GPT2 (Alanine aminotransferase 2), Homo sapiens [Q8TD30] (entries 1 to 265 of 530)

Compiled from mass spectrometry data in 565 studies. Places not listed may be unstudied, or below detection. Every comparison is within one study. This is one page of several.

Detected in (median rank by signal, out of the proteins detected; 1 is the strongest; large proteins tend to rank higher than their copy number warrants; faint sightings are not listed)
VL-17A cells; #510 of 6100 (1 study)
HepAD38 cells; #440 of 4400 (1 study)
germinal vesicle oocytes; #560 of 6000 (1 study)
HepG2 cells; #580 of 6200 (19 studies, middle half 460 to 800)
2-cell embryo; #610 of 6100 (1 study)
oocytes; #360 of 1900 (1 study)
EBC-1 cells; #780 of 7100 (1 study)
MDA-MB-468 cells; #860 of 6200 (4 studies, 560 to 900)
induced hepatocytes; #880 of 5900 (1 study)
KMS-34 cells; #810 of 4700 (1 study)
differentiated neural progenitor cells; #1000 of 5900 (1 study)
blastocyst; #1000 of 5800 (1 study)
primary hepatocytes; #980 of 5400 (2 studies, 940 to 1000)
PSN1 cells; #1300 of 8900 (1 study)
KG-1a cells; #1100 of 6000 (1 study)
articular chondrocytes; #1300 of 7200 (1 study)
LS180 cells; #1600 of 11000 (1 study)
MAST109 cells; #1400 of 8700 (1 study)
SW620 cells; #1300 of 6500 (5 studies, 880 to 1800)
SUIT-2.028 cells; #670 of 1700 (1 study)
prostate cancer cells; #1400 of 7100 (3 studies, 1400 to 2600)
LNCaP cells; #1300 of 6000 (7 studies, 840 to 2800)
KM12SM cells; #1400 of 6700 (1 study)
HEK293T cells (Homo sapiens with Human immunodeficiency virus 1); #550 of 890 (1 study)
GP2d cells; #1500 of 6700 (1 study)
Huh7 cells (Homo sapiens with SARS coronavirus); #1500 of 6500 (1 study)
Hep3B2.1-7 cells; #1500 of 6600 (1 study)
HK-2 cells; #1300 of 4600 (2 studies, 1200 to 1400)
UMRC-2 cells; #930 of 2400 (1 study)
Huh7 cells (Homo sapiens with MERS coronavirus); #1600 of 6900 (1 study)
SCaBER cells; #1400 of 5400 (1 study)
KM12L4a cells; #1400 of 5600 (1 study)
SW1463 cells; #1800 of 8600 (1 study)
induced pluripotent stem cells; #1700 of 7300 (17 studies, middle half 1400 to 2400)
Caco-2 cells (Homo sapiens with Severe acute respiratory syndrome coronavirus 2); #1400 of 5200 (3 studies, 800 to 2700)
A431 cells; #1800 of 7900 (3 studies, 1700 to 3400)
Mast97 cells; #1900 of 8700 (1 study)
KCNR cells; #1900 of 8700 (1 study)
RCC4 cells; #1600 of 6300 (1 study)
prostate cancer organoids; #1700 of 7100 (1 study)
occipital artery; #1300 of 4200 (1 study)
prostate tumor orthograft (Homo sapiens with Mus musculus); #1100 of 3000 (1 study)
cultured breast cell line; #1700 of 6900 (1 study)
kidney tubules; #1500 of 5000 (1 study)
embryonic stem cells; #1800 of 7100 (6 studies, 1400 to 3400)
cancer cell lines; #1800 of 6900 (2 studies, 920 to 2700)
C-28/I2 cells; #1400 of 3800 (1 study)
NCI-H929 cells; #2000 of 8500 (1 study)
Huh7 cells (Homo sapiens with Severe acute respiratory syndrome coronavirus 2); #1800 of 5900 (2 studies, 1500 to 2000)
LS174T cells; #1600 of 4700 (2 studies, 1500 to 1700)
Calu-3 cells; #2000 of 7400 (2 studies, 1100 to 3000)
NB4 cells; #1800 of 6000 (1 study)
Hs 578T cells; #1800 of 5600 (2 studies, 1600 to 2000)
adipocytes; #1500 of 3700 (2 studies, 410 to 2500)
SU.86.86 cells; #2100 of 7900 (1 study)
HMC3 cells; #2200 of 8100 (2 studies, 1800 to 2600)
RKO cells; #1900 of 5900 (7 studies, 1200 to 3100)
HL-60 cells; #1900 of 5700 (3 studies, 1500 to 2300)
D283 Med cells; #2500 of 9600 (1 study)
pheochromocytoma cells; #1500 of 3600 (1 study)
NALM-6 cells; #2300 of 8100 (1 study)
KM12 cells; #1700 of 4300 (1 study)
embryoid bodies; #2200 of 7200 (1 study)
Ishikawa cells; #1900 of 5400 (2 studies, 1800 to 2100)
Caco-2 cells; #2000 of 6000 (4 studies, 830 to 3100)
MO3.13 cells; #1200 of 2000 (1 study)
pancreatic islets; #1800 of 4700 (1 study)
esophagus; #1500 of 3400 (3 studies, 1100 to 2300)
pancreas; #1600 of 3600 (4 studies, 1300 to 2700)
hepatocyte-like cells; #1500 of 3300 (1 study)
iPSC-derived neural cells; #2400 of 8300 (1 study)
ovarian carcinoma; #1800 of 4400 (1 study)
LNCaP AI cells; #2200 of 6700 (1 study)
RC-K8 cells; #2400 of 7800 (1 study)
skeletal muscle; #1700 of 3700 (6 studies, 1200 to 2800)
cortical organoids; #1900 of 4900 (2 studies, 820 to 3000)
granulosa cells; #1900 of 4600 (3 studies, 1700 to 2200)
frontal cortex; #2100 of 5500 (2 studies, 1900 to 2300)
SNU-423 cells; #2300 of 6600 (1 study)
colon organoids; #2400 of 7500 (1 study)
293T cells (Homo sapiens with Severe acute respiratory syndrome coronavirus 2); #2400 of 7600 (1 study)
A-498 cells; #2400 of 7400 (1 study)
KM12C cells; #2300 of 6800 (1 study)
Calu-3 cells (Homo sapiens with Severe acute respiratory syndrome coronavirus 2); #2400 of 7400 (3 studies, 1300 to 3100)
RD cells; #2500 of 7700 (2 studies, 1300 to 3600)
T24 cells; #2500 of 7700 (2 studies, 2300 to 2700)
iPSC-derived astrocytes; #2300 of 6800 (3 studies, 1800 to 4200)
H4 cells; #2000 of 5100 (1 study)
NCI-H660 cells; #2800 of 9500 (1 study)
SaOS-2 cells; #2100 of 5400 (2 studies, 2000 to 2200)
cerebral organoids; #2200 of 6100 (5 studies, 1900 to 3800)
HT-29 cells; #2400 of 7100 (6 studies, 1800 to 4500)
SK-BR-3 cells; #2100 of 5600 (1 study)
skin organoid epidermis; #2400 of 7100 (1 study)
HaCaT cells (Homo sapiens with Human alphaherpesvirus 1); #2200 of 5800 (1 study)
GSC456 glioblastoma stem cells; #2400 of 7000 (1 study)
glioma stem cells; #2500 of 7000 (3 studies, 890 to 3100)
A2780 cells; #2500 of 7300 (1 study)
fibroblasts (Homo sapiens with Human betaherpesvirus 5); #2400 of 6900 (1 study)
KYSE-270 cells; #2700 of 8300 (1 study)
H441 cells; #2600 of 7600 (3 studies, 1800 to 2800)
JeKo-1 cells; #2200 of 5500 (1 study)
liver; #2100 of 4900 (14 studies, middle half 1200 to 2900)
lung; #2800 of 8800 (1 study)
patient-derived tumoroids; #2500 of 6600 (1 study)
liver spheroids; #2300 of 5900 (1 study)
intestinal organoid monolayers (Homo sapiens with microbial community); #2400 of 6300 (1 study)
293T cells; #2200 of 5400 (2 studies, 2000 to 2400)
SW1990 cells; #2600 of 7000 (1 study)
U251 cells; #2300 of 5400 (3 studies, 1800 to 2400)
C3A cells; #1800 of 3400 (1 study)
MV4-11 cells; #2500 of 6300 (6 studies, 1700 to 3600)
WaGa cells (Homo sapiens with Merkel cell polyomavirus); #2000 of 4000 (1 study)
exocrine pancreas; #2400 of 5800 (2 studies, 2100 to 2700)
SiHa cells (Homo sapiens with Human papillomavirus type 16); #2000 of 3900 (1 study)
N/TERT-1 keratinocytes; #2600 of 6900 (1 study)
colorectal cancer organoids; #2500 of 6300 (2 studies, 1600 to 3400)
HPAF-II cells; #2300 of 4900 (1 study)
AMO-1 cells; #2000 of 3900 (2 studies, 1700 to 2300)
iPSC-derived midbrain progenitor cells; #2600 of 6700 (1 study)
RS4;11 cells; #2500 of 5800 (1 study)
iPSC-derived astrocytes (Homo sapiens with JC polyomavirus); #2800 of 7600 (1 study)
JJN-3 cells; #3000 of 8400 (1 study)
SK-OV-3 cells; #1800 of 2900 (1 study)
iPS cells; #2800 of 7100 (2 studies, 2700 to 2900)
LGG275 astrocytoma cells; #2400 of 5300 (1 study)
KG-1 cells; #2600 of 6000 (1 study)
U2OS cells; #2700 of 6700 (11 studies, middle half 2000 to 3400)
astrocytes; #2500 of 5600 (1 study)
HCC1937 cells; #2100 of 4100 (1 study)
brain; #2700 of 6300 (1 study)
1321N1 cells; #3500 of 11000 (1 study)
neural progenitor cells; #2900 of 7300 (3 studies, 2300 to 3100)
RMG-1 cells; #1700 of 2500 (1 study)
hepatocyte spheroids; #2000 of 3400 (2 studies, 1900 to 2100)
Huh7 cells; #2900 of 7400 (9 studies, middle half 2000 to 3500)
PEO1 cells; #2700 of 6300 (1 study)
astrocytes (Homo sapiens with Human immunodeficiency virus 1 with Severe acute respiratory syndrome coronavirus 2); #2600 of 5600 (1 study)
HEK293T cells; #2700 of 6400 (25 studies, middle half 2600 to 3800)
SU-DIPGXIII cells; #1800 of 2600 (1 study)
OVSAHO cells; #2400 of 5000 (1 study)
BE(2)-C cells; #3000 of 7400 (1 study)
MCF7 cells; #2800 of 6400 (17 studies, middle half 1600 to 3600)
T cells; #2300 of 4400 (1 study)
brown adipocytes; #1900 of 3100 (1 study)
pancreatic stellate cells; #2300 of 4200 (1 study)
HaCaT cells; #3200 of 8400 (3 studies, 2200 to 4800)
low-grade serous ovarian carcinoma cell lines; #2600 of 5500 (1 study)
kidney tubulointerstitium; #2900 of 6800 (1 study)
A431/CCKBR cells; #2100 of 3500 (1 study)
Ramos cells; #2600 of 5500 (4 studies, 1600 to 2900)
MEG-01 cells; #3000 of 7400 (1 study)
pancreatic duct-like organoids; #2500 of 5000 (2 studies, 2400 to 2600)
hESC-derived organoids; #3000 of 7200 (1 study)
HEK293 cells; #2900 of 6900 (30 studies, middle half 2500 to 3600)
gastric cancer cell lines; #3100 of 7500 (1 study)
DLD-1 cells; #2900 of 6800 (4 studies, 2600 to 3600)
22Rv1 cells; #2700 of 5600 (6 studies, 1600 to 2900)
organotypic epidermis; #3000 of 6700 (1 study)
astrocytes (Homo sapiens with Severe acute respiratory syndrome coronavirus 2); #2700 of 5600 (1 study)
BLM cells; #3200 of 7700 (1 study)
telencephalic organoids; #2800 of 5900 (1 study)
naive pluripotent stem cells; #2400 of 4300 (1 study)
U-87 MG cells; #3200 of 7900 (2 studies, 2100 to 4400)
OE33 cells; #2500 of 4600 (2 studies, 2200 to 2700)
AML cells; #2900 of 6200 (2 studies, 2100 to 3700)
A673 cells; #2900 of 6300 (1 study)
MIA PaCa-2 cells; #2900 of 6100 (7 studies, 2600 to 3200)
T-REx-293 cells; #3500 of 8900 (1 study)
cultured adipocytes; #2800 of 6000 (1 study)
SF188 cells; #1900 of 2800 (1 study)
U1 cells (Homo sapiens with Human immunodeficiency virus 1); #3000 of 6400 (1 study)
Flp-In 293 cells; #3200 of 7700 (1 study)
MRC-5 cells (Homo sapiens with Simian adenovirus Y25 with Severe acute respiratory syndrome coronavirus 2); #2900 of 5900 (1 study)
iPSC-derived cardiac cells; #3100 of 6800 (1 study)
MRC-5 cells; #2900 of 5900 (1 study)
SK-MEL-147 cells; #3300 of 8000 (1 study)
iPSC-derived neurons; #3100 of 6800 (6 studies, 2000 to 4700)
proximal tubular epithelial cells; #3000 of 6400 (1 study)
HT-1080 cells; #3500 of 8500 (2 studies, 2500 to 4400)
mammary epithelial and breast cancer cell lines; #2500 of 4300 (1 study)
LS1034 cells; #3400 of 7900 (1 study)
HLE-B3 cells; #2600 of 4600 (1 study)
breast tumor; #3100 of 6700 (1 study)
SH-SY5Y cells; #3400 of 8000 (10 studies, middle half 3100 to 3900)
soleus muscle; #2600 of 4700 (2 studies, 1700 to 3600)
cancer-associated fibroblasts; #3100 of 6400 (1 study)
iPSC-derived cardiomyocytes; #3100 of 6400 (4 studies, 2200 to 3400)
fibroblasts (Homo sapiens with human cytomegalovirus); #3200 of 6600 (1 study)
fibroblasts; #3200 of 6800 (3 studies, 1700 to 4900)
OV231 cells; #3300 of 7200 (1 study)
bone marrow mesenchymal stromal cells; #3000 of 5800 (1 study)
MDA-MB-231 cells; #3200 of 6600 (7 studies, 1700 to 4600)
HEK293T cells (Homo sapiens with Severe acute respiratory syndrome coronavirus 2); #2800 of 5200 (1 study)
nasal mucosa; #2500 of 4000 (1 study)
glioblastoma cells; #3200 of 6800 (4 studies, 1100 to 4500)
hepatic progenitor cells; #2300 of 3400 (1 study)
hepatocytes; #2600 of 4300 (4 studies, 2200 to 2800)
TEX cells; #3200 of 6800 (1 study)
Flp-In T-REx 293 cells; #3600 of 8300 (1 study)
HEK293 Flp-In cells; #3600 of 8400 (1 study)
MKL-1 cells (Homo sapiens with Merkel cell polyomavirus); #2500 of 3900 (1 study)
SW48 cells; #2300 of 3400 (1 study)
MDA-MB-231-LM2 cells; #2900 of 5600 (1 study)
A375 cells; #3100 of 6100 (7 studies, 2600 to 5100)
SNU-C5 cells (Homo sapiens with Escherichia coli); #3800 of 9100 (1 study)
bladder cancer cell lines; #2800 of 4900 (1 study)
SK-N-BE(2) cells; #3200 of 6600 (2 studies, 3100 to 3400)
induced neurons; #3500 of 7600 (3 studies, 2700 to 4500)
iPSC-derived myoblasts; #3000 of 5700 (1 study)
HUVEC-CS cells; #3100 of 5900 (1 study)
QBI-293 cells; #3300 of 7000 (1 study)
breast; #3400 of 7300 (1 study)
SK-N-BE(2) cells (Homo sapiens with Human alphaherpesvirus 3); #3000 of 5600 (1 study)
THP-1 cells; #2900 of 5200 (4 studies, 1800 to 3900)
neural stem cells; #3700 of 8400 (2 studies, 2800 to 4500)
BT-20 cells; #3600 of 8100 (1 study)
HK-2 cells (Homo sapiens with Severe acute respiratory syndrome coronavirus 2); #2600 of 4300 (1 study)
MCF10A cells; #3200 of 6300 (7 studies, 1500 to 4400)
IMR-90 cells; #3500 of 7500 (1 study)
head and neck squamous cell carcinoma tumor; #3900 of 9200 (1 study)
HFFF2 cells (Homo sapiens with Human betaherpesvirus 5); #3300 of 6800 (1 study)
thoracic aorta; #3300 of 6800 (1 study)
temporal artery; #2600 of 4200 (1 study)
HFFF2 cells; #3300 of 6700 (1 study)
foreskin fibroblasts; #3500 of 7200 (1 study)
MOLM-13 cells; #2800 of 4800 (4 studies, 1400 to 4100)
SNU-C5 cells; #3700 of 8000 (1 study)
ERα-CALUX cells; #2800 of 4700 (1 study)
NT2-D1 cells; #2900 of 4800 (1 study)
skin fibroblasts; #3600 of 7300 (2 studies, 3500 to 3700)
prefrontal cortex; #3800 of 8500 (1 study)
HAP1 cells; #3500 of 7100 (9 studies, middle half 2700 to 3900)
enteroids; #3300 of 6300 (1 study)
trophectoderm-like cells; #3900 of 8600 (1 study)
T47D cells; #3100 of 5600 (3 studies, 3000 to 3400)
mesangial cells; #3500 of 6800 (1 study)
tumor; #3300 of 6200 (1 study)
HCCLM3 cells; #3200 of 5800 (1 study)
osteosarcoma cells; #3600 of 7100 (1 study)
SK-N-BE(2)-C cells; #2900 of 4700 (1 study)
kidney; #3200 of 5400 (2 studies, 2400 to 3900)
BT-474 cells; #3800 of 7700 (2 studies, 3300 to 4200)
renal proximal tubular epithelial cells (Homo sapiens with BK polyomavirus); #3700 of 7500 (1 study)
A549-ACE2 cells (Homo sapiens with Severe acute respiratory syndrome coronavirus 2); #3100 of 5200 (1 study)
HCT116 cells; #3500 of 6500 (16 studies, middle half 2700 to 3900)
A549-ACE2 cells; #3100 of 5100 (1 study)
iPSC-derived dopaminergic neurons; #4100 of 8800 (1 study)
pluripotent stem cell-derived neurons; #2800 of 4100 (1 study)
iPSC-derived neuronal cells; #3800 of 7600 (1 study)
RH36 cells; #2900 of 4300 (1 study)
COR-L24 cells; #4100 of 8500 (1 study)
HCT-15 cells; #3200 of 5400 (1 study)
PC-3 cells; #3800 of 7600 (3 studies, 2200 to 4200)
H9 embryonic stem cells; #3000 of 4600 (1 study)
pluripotent stem cells; #3300 of 5600 (1 study)
midbrain organoids; #3500 of 6300 (1 study)
renal proximal tubular epithelial cells; #3900 of 7500 (1 study)
BT-549 cells; #3700 of 7000 (3 studies, 3100 to 3900)
giant cell tumor of bone cells; #3800 of 7000 (1 study)
MOLT-4 cells; #3200 of 5000 (1 study)
Panc 10.05 cells; #3300 of 5500 (1 study)
SW480 cells; #3900 of 7400 (6 studies, 1800 to 5100)
OCI-Ly1 cells; #4000 of 7900 (1 study)
OCI-AML2 cells; #3500 of 6100 (1 study)